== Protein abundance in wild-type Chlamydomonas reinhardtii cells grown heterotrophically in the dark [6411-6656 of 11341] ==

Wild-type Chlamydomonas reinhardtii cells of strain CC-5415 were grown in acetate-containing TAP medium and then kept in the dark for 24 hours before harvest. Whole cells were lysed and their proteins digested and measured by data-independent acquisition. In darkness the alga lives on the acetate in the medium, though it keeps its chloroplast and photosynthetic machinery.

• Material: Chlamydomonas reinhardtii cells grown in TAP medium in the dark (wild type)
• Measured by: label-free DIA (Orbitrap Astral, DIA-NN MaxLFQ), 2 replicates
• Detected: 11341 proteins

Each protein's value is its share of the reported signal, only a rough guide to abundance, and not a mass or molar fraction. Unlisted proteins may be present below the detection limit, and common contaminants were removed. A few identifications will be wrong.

gene	name	abundance (ppm)
CHLRE_16g691103v5	Uncharacterized protein	4.9
CHLRE_02g096601v5	Uncharacterized protein	4.9
CHLRE_08g358570v5	Mitochondrial carrier protein	4.9
CHLRE_04g224600v5	BHLH domain-containing protein	4.9
CHLRE_03g145367v5	Class I SAM-dependent methyltransferase	4.9
CHLRE_09g393469v5	Uncharacterized protein	4.9
CHLRE_03g179150v5	Uncharacterized protein	4.9
CHLRE_06g253755v5	OTU domain-containing protein	4.9
CHLRE_03g157000v5	EGF-like domain-containing protein	4.9
CHLRE_16g678850v5	Hydroxymethylglutaryl-CoA synthase	4.9
CHLRE_03g191450v5	Uncharacterized protein	4.9
CHLRE_14g614250v5	ER membrane protein complex subunit 6	4.9
CHLRE_07g323550v5	Pseudouridine synthase RsuA/RluA-like domain-containing protein	4.9
CHLRE_11g479700v5	MIP18 family-like domain-containing protein	4.9
Cre01.g800070_4532.1.p		4.9
CHLRE_11g468362v5	Pherophorin domain-containing protein	4.9
CHLRE_09g390300v5	Protein kinase domain-containing protein	4.9
CHLRE_04g226400v5	Transcription factor CBF/NF-Y/archaeal histone domain-containing protein	4.9
CHLRE_03g155600v5	Uncharacterized protein	4.9
CHLRE_11g467690v5	GST N-terminal domain-containing protein	4.9
CHLRE_02g104951v5	Uncharacterized protein	4.9
CHLRE_01g047265v5	Pherophorin domain-containing protein	4.9
CHLRE_07g337516v5	Methyltransferase small domain-containing protein	4.9
CHLRE_01g038200v5	Uncharacterized protein	4.9
CHLRE_07g340100v5	CW-type domain-containing protein	4.9
CHLRE_09g388801v5	Flagellar associated protein	4.9
CHLRE_04g221850v5	Uncharacterized protein	4.9
CHLRE_12g557700v5	Metallo-beta-lactamase domain-containing protein	4.9
CHLRE_13g583500v5	Transcription initiation factor TFIID subunit 2	4.9
CHLRE_11g467644v5	Uncharacterized protein	4.9
CHLRE_09g407300v5	AB hydrolase-1 domain-containing protein	4.8
CHLRE_02g096900v5	tRNA-intron lyase	4.8
CHLRE_03g174000v5	Translation factor GUF1 homolog, mitochondrial	4.8
CHLRE_03g199550v5	DRBM domain-containing protein	4.8
CHLRE_04g228925v5	Uncharacterized protein	4.8
CHLRE_17g711200v5	Uncharacterized protein	4.8
CHLRE_12g547000v5	tRNA threonylcarbamoyladenosine biosynthesis protein TsaE	4.8
CHLRE_03g207918v5	Uncharacterized protein	4.8
CHLRE_04g214350v5	DNA polymerase	4.8
CHLRE_10g436800v5	Fibrocystin-L	4.8
Mut11	Protein Mut11	4.8
CHLRE_02g147300v5	Uncharacterized protein	4.8
CHLRE_13g607650v5	EF-hand domain-containing protein	4.8
CHLRE_01g035500v5	Phosphatidylinositol 3-kinase	4.8
CHLRE_11g482626v5	DUF4050 domain-containing protein	4.8
CHLRE_07g357600v5	Uncharacterized protein	4.8
CHLRE_03g193500v5	Fungal lipase-type domain-containing protein	4.8
CHLRE_01g070932v5	SBP-type domain-containing protein	4.8
CHLRE_13g586700v5	PAS domain-containing protein	4.8
CHLRE_06g293650v5	Uncharacterized protein	4.8
CHLRE_10g451350v5	RING-type domain-containing protein	4.8
CHLRE_09g386450v5	Uncharacterized protein	4.8
CHLRE_10g428150v5	ABC1 atypical kinase-like domain-containing protein	4.8
CHLRE_07g351050v5	Uncharacterized protein	4.8
CHLRE_04g219700v5	Bardet-Biedl syndrome 9	4.8
CHLRE_09g406550v5	Uncharacterized protein	4.8
CHLRE_02g086250v5	Uncharacterized protein	4.8
CHLRE_06g278252v5	Glyoxal or galactose oxidase	4.8
CHLRE_06g291050v5	Uncharacterized protein	4.8
CHLRE_16g691500v5	Uncharacterized protein	4.8
CHLRE_15g644051v5	MoxR domain-containing protein	4.8
CHLRE_10g451300v5	3'-5' exonuclease domain-containing protein	4.8
CHLRE_14g613300v5	Uncharacterized protein	4.8
CHLRE_12g492250v5	Metallo-beta-lactamase domain-containing protein	4.8
CHLRE_11g467620v5	Uncharacterized protein	4.8
CHLRE_16g662500v5	SET domain-containing protein	4.8
CHLRE_06g267550v5	BBSome complex member BBS5 PH domain-containing protein	4.8
CHLRE_10g458950v5	Uncharacterized protein	4.8
CHLRE_13g577800v5	Guanine nucleotide-binding protein-like 1	4.8
CHLRE_01g042150v5	intramembrane prenyl-peptidase Rce1	4.8
CHLRE_11g467596v5	Uncharacterized protein	4.8
CHLRE_10g454600v5	Uncharacterized protein	4.8
CHLRE_06g291250v5	BSD domain-containing protein	4.7
CHLRE_12g517600v5	Protein kinase domain-containing protein	4.7
CHLRE_03g207200v5	CRAL-TRIO domain-containing protein	4.7
CHLRE_09g404500v5	Sfi1 spindle body domain-containing protein	4.7
CHLRE_12g509550v5	Phosphodiesterase	4.7
CHLRE_14g618750v5	EF-hand domain-containing protein	4.7
CHLRE_02g141646v5	PIH1D1/2/3 CS-like domain-containing protein	4.7
CHLRE_10g422050v5	RING-type domain-containing protein	4.7
CHLRE_09g387060v5	Major facilitator superfamily (MFS) profile domain-containing protein	4.7
CHLRE_05g233100v5	Kinesin motor domain-containing protein	4.7
CHLRE_06g305650v5	Rieske domain-containing protein	4.7
CHLRE_04g221650v5	DNA topoisomerase (ATP-hydrolyzing)	4.7
CHLRE_05g246000v5	Uncharacterized protein	4.7
CHLRE_14g630895v5	FAD-binding domain-containing protein	4.7
CHLRE_16g657950v5	Uncharacterized protein	4.7
CHLRE_03g201950v5	Peptidase M11 gametolysin domain-containing protein	4.7
CHLRE_01g048400v5	Cilium assembly protein DZIP1 N-terminal domain-containing protein	4.7
CHLRE_17g696500v5	Pherophorin domain-containing protein	4.7
CHLRE_01g038300v5	Uncharacterized protein	4.7
CHLRE_09g389950v5	Cas1p 10 TM acyl transferase domain-containing protein	4.7
CHLRE_12g536850v5	N-acetyltransferase domain-containing protein	4.7
CHLRE_17g738450v5	Uncharacterized protein	4.7
CHLRE_02g113900v5	Uncharacterized protein	4.7
CHLRE_06g306150v5	GmrSD restriction endonucleases N-terminal domain-containing protein	4.7
CHLRE_01g021400v5	CBF1-interacting co-repressor CIR N-terminal domain-containing protein	4.7
CHLRE_11g482050v5	Uncharacterized protein	4.7
CHLRE_02g116200v5	Uncharacterized protein	4.7
CHLRE_12g561350v5	MYND-type domain-containing protein	4.7
CHLRE_01g038900v5	Serine aminopeptidase S33 domain-containing protein	4.7
CHLRE_14g608050v5	Uncharacterized protein	4.7
CHLRE_10g425550v5	Rab proteins geranylgeranyltransferase component A	4.7
CHLRE_02g145700v5	Amino acid transporter transmembrane domain-containing protein	4.7
CHLRE_02g095086v5	Uncharacterized protein	4.7
CHLRE_08g374950v5	DUF155 domain-containing protein	4.7
CHLRE_03g155250v5	Fungal lipase-like domain-containing protein	4.7
CHLRE_06g290200v5	Guanylate cyclase domain-containing protein	4.7
CHLRE_06g279800v5	Uncharacterized protein	4.7
CHLRE_06g259050v5	Glycosyltransferase family 92 protein	4.7
CHLRE_07g328350v5	MORN repeat-containing protein 3	4.7
CHLRE_09g394695v5	C2 domain-containing protein	4.6
CHLRE_12g532050v5	Uncharacterized protein	4.6
CHLRE_01g015250v5	DNA polymerase	4.6
Cre10.g466750_4532.1.p		4.6
CHLRE_01g048850v5	ARID domain-containing protein	4.6
CHLRE_08g366101v5	Uncharacterized protein	4.6
CHLRE_09g397327v5	Uncharacterized protein	4.6
CHLRE_03g158250v5	Uncharacterized protein	4.6
CHLRE_01g043750v5	Bardet-biedl syndrome 7 protein	4.6
CHLRE_12g501150v5	Flagellar associated protein	4.6
CHLRE_10g433050v5	Dynamin-type G domain-containing protein	4.6
CHLRE_13g571400v5	Uncharacterized protein	4.6
CHLRE_06g248750v5	Uncharacterized protein	4.6
CHLRE_02g076200v5	Alpha-aminoacylpeptide hydrolase	4.6
CHLRE_16g675000v5	Tetrapyrrole biosynthesis uroporphyrinogen III synthase domain-containing protein	4.6
CHLRE_09g400800v5	Protein kinase domain-containing protein	4.6
CHLRE_12g525300v5	Protein kinase domain-containing protein	4.6
CHLRE_02g105950v5	Flagellar associated protein 174	4.6
CHLRE_12g530800v5	Uncharacterized protein	4.6
CHLRE_01g038000v5	non-specific serine/threonine protein kinase	4.6
CHLRE_07g325950v5	SPX domain-containing protein	4.6
CHLRE_07g345150v5	Alpha-tubulin N-acetyltransferase	4.6
Cre08.g374650_4532.1.p		4.6
DES	Acyl-lipid omega-13 desaturase	4.6
CHLRE_06g278233v5	Uncharacterized protein	4.6
CHLRE_12g509400v5	Uncharacterized protein	4.6
CHLRE_01g022750v5	Uncharacterized protein	4.6
CHLRE_06g286800v5	Histone RNA hairpin-binding protein RNA-binding domain-containing protein	4.6
CHLRE_09g405600v5	Uncharacterized protein	4.6
CHLRE_10g443750v5	Uncharacterized protein	4.6
Cre02.g085257_4532.1.p		4.6
CHLRE_10g455190v5	Rhamnosyl O-methyltransferase	4.6
CHLRE_07g351900v5	receptor protein serine/threonine kinase	4.6
CHLRE_12g493400v5	Structural maintenance of chromosomes protein	4.6
CHLRE_09g401750v5	TauD/TfdA-like domain-containing protein	4.6
CHLRE_07g332700v5	Protein kinase domain-containing protein	4.6
CHLRE_09g401182v5	AAA+ ATPase domain-containing protein	4.5
CHLRE_12g509800v5	Uncharacterized protein	4.5
CHLRE_06g278105v5	DUF6816 domain-containing protein	4.5
CHLRE_11g476900v5	Mediator of RNA polymerase II transcription subunit 20	4.5
CHLRE_05g245701v5	Flagellar associated protein	4.5
CHLRE_12g485850v5	Uncharacterized protein	4.5
CHLRE_05g239200v5	Uncharacterized protein	4.5
CHLRE_01g035100v5	phosphoribosylaminoimidazole carboxylase	4.5
CHLRE_12g543650v5	Uncharacterized protein	4.5
CHLRE_18g749347v5	Multiple myeloma tumor-associated protein 2-like N-terminal domain-containing protein	4.5
CHLRE_09g402150v5	Bacterial bifunctional deaminase-reductase C-terminal domain-containing protein	4.5
Cre11.g801245_4532.1.p		4.5
CHLRE_01g006100v5	2Fe-2S ferredoxin-type domain-containing protein	4.5
CHLRE_10g452000v5	glutathione-specific gamma-glutamylcyclotransferase	4.5
CHLRE_13g576150v5	asparaginase	4.5
CHLRE_02g115650v5	fructose-bisphosphate aldolase	4.5
CHLRE_18g749797v5	Uncharacterized protein	4.5
CHLRE_08g360300v5	Uncharacterized protein	4.5
Cre06.g263850_4532.1.p		4.5
CHLRE_10g417600v5	Apple domain-containing protein	4.5
CHLRE_07g349450v5	Mediator of RNA polymerase II transcription subunit 22	4.5
CHLRE_09g416309v5	Methyltransferase FkbM domain-containing protein	4.5
CHLRE_13g603750v5	Potassium channel domain-containing protein	4.5
CHLRE_06g278219v5	TOG domain-containing protein	4.5
CHLRE_02g090500v5	Uncharacterized protein	4.5
CHLRE_09g386734v5	Uncharacterized protein	4.5
CHLRE_07g322100v5	Uncharacterized protein	4.5
CHLRE_10g440950v5	IQCH-like ATP-grasp domain-containing protein	4.5
CHLRE_07g347850v5	Histone-lysine N-methyltransferase, H3 lysine-79 specific	4.5
CHLRE_10g452300v5	Uncharacterized protein	4.5
CHLRE_09g387850v5	RWP-RK domain-containing protein	4.5
CHLRE_02g112100v5	Central apparatus associated protein C1a-86	4.5
CHLRE_03g171250v5	Uncharacterized protein	4.5
CHLRE_13g579200v5	Protein kinase domain-containing protein	4.5
CHLRE_01g053500v5	Geranylgeranyl transferase type-2 subunit beta	4.5
CHLRE_08g385250v5	Uncharacterized protein	4.5
CHLRE_01g014900v5	START domain-containing protein	4.5
CHLRE_02g096250v5	FAD-binding domain-containing protein	4.5
CHLRE_09g404850v5	Uncharacterized protein	4.5
CHLRE_06g270700v5	PWWP domain-containing protein	4.5
CHLRE_06g256200v5	histone acetyltransferase	4.5
CHLRE_03g181000v5	Sulfotransferase	4.5
CHLRE_07g328950v5	Serine aminopeptidase S33 domain-containing protein	4.5
CHLRE_03g166600v5	DUF4042 domain-containing protein	4.4
CHLRE_09g393321v5	Sulfotransferase	4.4
CHLRE_12g537750v5	Rab-GAP TBC domain-containing protein	4.4
CHLRE_03g202500v5	Interferon-related developmental regulator N-terminal domain-containing protein	4.4
CHLRE_06g297550v5	Transcription initiation factor TFIID subunit 8	4.4
CHLRE_02g086076v5	SET domain-containing protein	4.4
CHLRE_04g217911v5	Uncharacterized protein	4.4
CHLRE_14g609350v5	Uncharacterized protein	4.4
CHLRE_09g398850v5	FGFR1 oncogene partner (FOP) N-terminal dimerisation domain-containing protein	4.4
CHLRE_17g747847v5	Uncharacterized protein	4.4
CHLRE_13g568600v5	Multiple inositol polyphosphate phosphatase 1	4.4
CHLRE_04g212550v5	Uncharacterized protein	4.4
CHLRE_07g339300v5	Uncharacterized protein	4.4
CHLRE_12g490150v5	DNA 3'-5' helicase	4.4
CHLRE_05g232800v5	sulfiredoxin	4.4
CHLRE_08g364850v5	Uncharacterized protein	4.4
CHLRE_03g195250v5	Methyltransferase domain-containing protein	4.4
CHLRE_11g467669v5	Flagellar associated protein	4.4
CHLRE_16g690050v5	Holocytochrome c-type synthase	4.4
Cre16.g653705_4532.1.p		4.4
CHLRE_04g223300v5	Uncharacterized protein	4.4
CHLRE_03g195700v5	Rab-GAP TBC domain-containing protein	4.4
Cre01.g800140_4532.1.p		4.4
CHLRE_12g523500v5	Derlin	4.4
CHLRE_01g045500v5	Uncharacterized protein	4.4
CHLRE_03g162601v5	CDP-diacylglycerol--glycerol-3-phosphate 3-phosphatidyltransferase	4.4
CHLRE_12g560250v5	Uncharacterized protein	4.4
CHLRE_03g171800v5	Uncharacterized protein	4.4
CHLRE_13g605050v5	MMS19 nucleotide excision repair protein	4.4
CHLRE_16g654700v5	Pherophorin domain-containing protein	4.4
CHLRE_03g203700v5	Uncharacterized protein	4.4
CHLRE_01g033250v5	Uncharacterized protein	4.4
CHLRE_10g448850v5	Calpain catalytic domain-containing protein	4.4
CHLRE_12g512700v5	TFIIE beta domain-containing protein	4.4
CHLRE_01g023950v5	Right handed beta helix domain-containing protein	4.4
CHLRE_06g287750v5	Dihydroorotate dehydrogenase catalytic domain-containing protein	4.4
CHLRE_14g628450v5	PPIase cyclophilin-type domain-containing protein	4.4
CHLRE_12g487600v5	Cleavage and polyadenylation specificity factor subunit 2	4.4
CHLRE_10g436150v5	Dephospho-CoA kinase	4.4
CHLRE_09g405701v5	Uncharacterized protein	4.4
CHLRE_06g306650v5	Peptidase M48 domain-containing protein	4.4
CHLRE_14g624900v5	Uncharacterized protein	4.3
CHLRE_12g533250v5	ubiquitinyl hydrolase 1	4.3
CHLRE_06g296850v5	Deleted in lung and esophageal cancer protein 1 Ig-like domain-containing protein	4.3
CHLRE_08g383200v5	Uncharacterized protein	4.3
CHLRE_08g362800v5	Uncharacterized protein	4.3
CHLRE_17g700200v5	Uncharacterized protein	4.3
CHLRE_06g259650v5	Calcineurin-like phosphoesterase domain-containing protein	4.3
CHLRE_10g434300v5	methylated diphthine methylhydrolase	4.3
CHLRE_07g329350v5	Glycosyl transferase CAP10 domain-containing protein	4.3
CHLRE_07g357700v5	Uncharacterized protein	4.3
CHLRE_02g145452v5	Uncharacterized protein	4.3
CHLRE_10g447900v5	Uncharacterized protein	4.3
CHLRE_13g605100v5	Phosphodiesterase	4.3
CHLRE_12g497000v5	Uncharacterized protein	4.3
CHLRE_03g167500v5	STI1/HOP DP domain-containing protein	4.3